# RNASE3 Eosinophil cationic protein in Homo sapiens [P12724]

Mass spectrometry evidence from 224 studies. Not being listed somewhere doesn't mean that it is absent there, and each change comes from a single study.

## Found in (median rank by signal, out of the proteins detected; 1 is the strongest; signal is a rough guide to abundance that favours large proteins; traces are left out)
- vertebra bone marrow; #11 of 5400 (1 study)
- pelvis bone marrow; #20 of 5500 (1 study)
- skull bone marrow; #21 of 4300 (1 study)
- pelvis; #25 of 5400 (1 study)
- blood neutrophils; #39 of 3500 (8 studies, middle half 26 to 49)
- vertebra; #79 of 5700 (1 study)
- duodenum; #42 of 1300 (2 studies, 31 to 52)
- vertebral bone marrow; #32 of 760 (1 study)
- white blood cells; #57 of 2100 (2 studies, 36 to 78)
- neutrophils; #86 of 2900 (5 studies, 43 to 1300)
- intervertebral disc (Homo sapiens with Mycobacterium tuberculosis); #64 of 1400 (1 study)
- salivary gland stones; #26 of 190 (2 studies, 13 to 38)
- leukocytes; #56 of 880 (1 study)
- esophageal epithelium; #100 of 2500 (1 study)
- proximal colon; #85 of 1600 (1 study)
- skull; #150 of 4200 (2 studies, 120 to 180)
- kidney stone; #48 of 400 (1 study)
- distal colon; #96 of 1600 (1 study)
- low-density neutrophils; #140 of 3200 (1 study)
- rectal cancer; #160 of 4000 (1 study)
- dental calculus; #16 of 40 (1 study)
- peripheral blood AML blasts; #200 of 5500 (1 study)
- dental plaque (microbial community with Homo sapiens); #190 of 2500 (1 study)
- bone marrow; #240 of 3800 (2 studies, 190 to 290)
- gingival crevicular fluid (Homo sapiens with microbial community); #190 of 2500 (1 study)
- dental calculus (microbial community with Homo sapiens); #38 of 86 (6 studies, 20 to 69)
- appendix; #190 of 2000 (1 study)
- terminal ileum; #170 of 1500 (1 study)
- gingival crevicular fluid; #130 of 880 (1 study)
- oral squamous cell carcinoma; #300 of 4600 (1 study)
- drain fluid; #200 of 1500 (1 study)
- ileum; #310 of 3500 (1 study)
- jejunum; #69 of 160 (1 study)
- ascending colon; #280 of 2300 (1 study)
- colorectal adenoma; #430 of 5200 (2 studies, 360 to 490)
- bone marrow leukemic blasts; #290 of 2200 (1 study)
- NP/inner annulus fibrosus; #200 of 990 (1 study)
- cervix; #140 of 460 (1 study)
- sputum; #260 of 1400 (4 studies, 24 to 1100)
- nucleus pulposus; #200 of 830 (1 study)
- surgical drain fluid; #300 of 1700 (1 study)
- skin dermal-epidermal junction; #220 of 920 (1 study)
- leukemic stem/progenitor cells; #660 of 7800 (1 study)
- colon; #470 of 3500 (10 studies, middle half 300 to 630)
- inner annulus fibrosus; #250 of 970 (1 study)
- peripheral blood leukemia cells; #610 of 5600 (3 studies, 280 to 970)
- wound fluid; #220 of 750 (1 study)
- feces (microbial community with Homo sapiens); #110 of 180 (3 studies, 100 to 790)
- intestine; #400 of 2400 (2 studies, 69 to 740)
- lung adenocarcinoma; #590 of 4800 (2 studies, 590 to 600)
- colorectal tumor; #560 of 4000 (5 studies, 320 to 1700)
- outer annulus fibrosus; #380 of 1500 (1 study)
- nasal secretions; #370 of 1400 (1 study)
- lung; #760 of 5800 (5 studies, 250 to 1200)
- pancreatic tumor; #720 of 5100 (4 studies, 590 to 3700)
- colon mucosa; #620 of 3700 (4 studies, 280 to 990)
- lung alveoli; #420 of 1700 (1 study)
- uterine fluid; #510 of 2400 (1 study)
- CD34+ bone marrow cells; #680 of 4100 (1 study)
- saliva; #300 of 800 (4 studies, 210 to 520)
- esophagus; #630 of 3400 (3 studies, 490 to 750)
- liver metastasis; #910 of 7000 (1 study)
- bronchoalveolar lavage fluid (Homo sapiens with Severe acute respiratory syndrome coronavirus 2); #290 of 720 (1 study)
- thrombus; #480 of 1800 (2 studies, 400 to 560)
- occipital artery; #750 of 4200 (1 study)
- bile duct; #610 of 2800 (2 studies, 480 to 740)
- head and neck squamous cell carcinoma tumor; #1100 of 9200 (1 study)
- stool; #230 of 370 (1 study)
- sonicate fluid; #540 of 1900 (2 studies, 440 to 640)
- CD8+ T cells; #690 of 2600 (1 study)
- AML cells; #990 of 5400 (2 studies, 57 to 1900)
- urinary bladder; #750 of 3100 (2 studies, 700 to 790)
- bronchoalveolar lavage fluid; #610 of 2000 (3 studies, 130 to 740)
- stratum corneum; #820 of 3500 (1 study)
- epithelium overlying fibroblastic foci; #720 of 2500 (1 study)
- blood serum; #530 of 1300 (1 study)
- intervertebral disc; #550 of 1400 (1 study)
- mature scar; #560 of 1400 (1 study)
- glioblastoma; #1100 of 4300 (2 studies, 980 to 1100)
- urine; #760 of 2200 (3 studies, 500 to 1400)
- spleen; #960 of 3200 (1 study)
- fibroblastic foci; #880 of 2700 (1 study)
- exocrine pancreas parenchyma; #1300 of 5900 (1 study)
- tonsil; #1200 of 5000 (1 study)
- AML blasts; #1300 of 5800 (2 studies, 440 to 2200)
- melanoma tumor; #920 of 2700 (1 study)
- lung tumor; #1300 of 5100 (4 studies, 870 to 1700)
- melanoma; #1500 of 6100 (2 studies, 710 to 2200)
- pancreatic stroma; #1400 of 5300 (1 study)
- carotid atherosclerotic plaque; #1300 of 4400 (1 study)
- decidua; #860 of 1900 (1 study)
- acute myeloid leukemia cells; #1400 of 4300 (1 study)
- gastric tumor stroma; #840 of 1500 (1 study)
- pleura; #1600 of 5500 (1 study)
- blood; #1300 of 3400 (1 study)
- oral squamous cell carcinoma tissue; #900 of 1700 (1 study)
- meninges; #1200 of 3100 (1 study)
- alveoli; #830 of 1400 (1 study)
- mobilized peripheral blood CD34+ cells; #2000 of 8300 (1 study)
- monocytes (Homo sapiens with Zika virus); #1200 of 2800 (1 study)
- bone marrow plasma cells; #1600 of 4900 (2 studies, 380 to 2800)
- thyroid; #1000 of 1900 (1 study)
- U937 cells; #1700 of 4600 (4 studies, 1500 to 2900)
- peripheral blood mononuclear cells; #2000 of 6300 (2 studies, 480 to 3500)
- Burkitt lymphoma tumor; #1800 of 4900 (1 study)
- tumor interstitial fluid; #1200 of 2200 (1 study)
- trigeminal ganglion; #1200 of 2300 (1 study)
- monocytes; #1400 of 3000 (3 studies, 1200 to 1500)
- colon submucosa/wall; #1500 of 3000 (1 study)
- honeycomb cyst airway; #1600 of 3500 (1 study)
- umbilical cord blood; #1300 of 2200 (1 study)
- sperm; #1900 of 4500 (4 studies, 1200 to 5100)
- colon goblet cells; #2400 of 6800 (1 study)
- MOLM-13 cells; #2700 of 7600 (2 studies, 2500 to 2800)
- skin; #1900 of 3700 (2 studies, 1700 to 2100)
- Mono-Mac-6 cells; #2400 of 6000 (1 study)
- intermediate monocytes; #2000 of 4100 (1 study)
- liver; #2200 of 4800 (13 studies, middle half 1600 to 2800)
- temporal artery; #2100 of 4200 (1 study)
- ML-2 cells; #2600 of 5800 (1 study)
- hepatocytes; #2200 of 3900 (2 studies)
- thoracic aorta; #3000 of 6800 (1 study)
- tear fluid; #2000 of 3100 (3 studies, 1900 to 2200)
- myocardium; #2000 of 2800 (1 study)
- MV4-11 cells; #3200 of 7000 (4 studies, 2900 to 4100)
- SIG-M5 cells; #3000 of 5800 (1 study)
- T cells; #2500 of 4000 (1 study)
- nasal mucosa; #2600 of 4000 (1 study)
- breast; #3400 of 6600 (2 studies, 2700 to 4100)
- EOL-1 cells; #3200 of 5900 (1 study)
- metastatic pancreatic ductal adenocarcinoma tumor; #3600 of 7000 (1 study)
- ovarian carcinoma; #2900 of 4400 (1 study)
- MM6 cells; #3400 of 5900 (1 study)
- right atrium; #3400 of 5300 (1 study)
- tumor; #3800 of 6200 (1 study)
- ovarian tumor; #4200 of 7300 (3 studies, 3800 to 6100)
- pancreatic neuroendocrine neoplasm; #4200 of 7000 (1 study)
- OCI-AML2 cells; #3900 of 6100 (1 study)
- OCI-AML3 cells; #4000 of 6000 (1 study)
- PL-21 cells; #4000 of 5700 (1 study)
- CD34+ hematopoietic stem/progenitor cells; #4600 of 7000 (1 study)

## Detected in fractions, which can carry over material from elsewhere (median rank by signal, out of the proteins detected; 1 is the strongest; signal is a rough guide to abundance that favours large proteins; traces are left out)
- neutrophils, neutrophil extracellular traps; #17 of 640 (1 study)
- lung, insoluble fraction; #38 of 1400 (1 study)
- dental calculus, insoluble fraction (microbial community with Homo sapiens); #37 of 290 (1 study)
- salivary pellicle, 3-min pellicle; #80 of 440 (1 study)
- red blood cells, membranes; #90 of 440 (1 study)
- red blood cells, membrane vesicles; #99 of 410 (1 study)
- neutrophils, cytosol; #190 of 1500 (1 study)
- saliva, extracellular vesicles; #300 of 1100 (1 study)
- stomach, ultrafiltrate below 10 kDa; #480 of 1700 (1 study)

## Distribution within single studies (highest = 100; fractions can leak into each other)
- Kupffer cells 100, hepatocytes 1
- U-937 cells 100, MM1 cells 83, Mono-Mac-6 cells 49, ML-2 cells 40, down to PLB-985 cells 3
- pelvis 100, vertebra 37, skull 17
- stromal vascular fraction 100
- NOMO-1 cells 100
- proximal colon 100, distal colon 84, terminal ileum 50

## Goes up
- ulcerative colitis affected area vs control — ascending colon biopsies from pediatric patients — 2.1× (n=30)
- 7 days storage vs immediate processing, citrate tube — large extracellular vesicles isolated from blood plasma of healthy adults — 16× (n=3)
- active eosinophilic esophagitis vs controls without active disease — esophageal biopsies from people — 39× (n=15)
- eosinophilic esophagitis vs healthy control — esophageal epithelial biopsies from adults — 8.2× (n=10)
- 14 days on 3D PDMS scaffolds vs day 0 — CD34-positive hematopoietic stem cells from mobilized peripheral blood of healthy donors, expanded in vitro — 3.9× (n=4)
- ulcer edge vs paired non-involved tissue — ileal biopsies from patients with Crohn's disease — 1.5× (n=8)
- 100 nM crenolanib vs DMSO control — human MOLM-14 acute myeloid leukemia cells — 1.4× (n=3)
- skin incision vs contralateral non-incised skin — skin biopsies of human volunteers — 12× (n=21)
- periprosthetic joint infection vs non-infectious arthroplasty failure — sonicate fluid from arthroplasty components removed at revision surgery from people — 5.7× (n=24)
- stage T2-T3 grade 3 vs stage Ta grade 1 tumours — urothelial bladder cancer tissue from patients — 2.2× (n=6)
- reconditioning with whole blood vs decellularized — tissue-engineered human veins — 3.5× (n=15)

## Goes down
- adrenocortical tumour vs normal adrenal tissue — adrenal gland tissue from children — 2.2× (n=32)
- quiescent (G0) vs cycling (G1) — human acute myeloid leukemia cells sorted by cell-cycle state — 9.2× (n=3)
- triple-negative breast tumor vs matched adjacent non-tumor tissue — surgically resected breast tissue from patients with triple-negative breast cancer — 2.9× (n=9)
- neoplastic parenchyma vs histologically healthy acinar parenchyma — microdissected parenchymal regions of pancreas from pancreatic ductal adenocarcinoma patients — 6.4× (n=9)
- hepatocellular carcinoma vs intrahepatic cholangiocarcinoma on normal liver — fresh-frozen tumour tissue from patients with liver or bile duct cancers — 13× (n=6)
- liver metastasis vs normal adjacent colon mucosa — liver tissue of patients with metastatic colorectal cancer vs colon tissue of patients with metastatic colorectal cancer — 7.3× (n=4)
- classical Hodgkin lymphoma cells vs small lymphocytic lymphoma cells — laser-microdissected cells from FFPE lymph node tissue of a patient with composite lymphoma — 2.3× (n=4, technical repeats)
- PAR2 agonist AC 264613 (100 µM, 3 h) vs untreated — neutrophil extracellular traps released by human blood neutrophils — 2.3× (n=3)
- prostratin vs untreated — human U1 promonocytic cells latently infected with HIV-1 — 1.4× (n=3)

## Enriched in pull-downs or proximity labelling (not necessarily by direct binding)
- nanoparticle set A enrichment vs no nanoparticles — human cerebrospinal fluid peptides in the flow-through of mixed-mode anion exchange glycopeptide enrichment — 11× (n=2)

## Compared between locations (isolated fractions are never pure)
- skull vs pelvis — Homo sapiens — 4.9× lower (n=15)
- skull vs vertebra — Homo sapiens — 2.2× lower (n=15)
- whole adipose tissue vs stromal vascular fraction — Homo sapiens — 8.8× lower (n=7)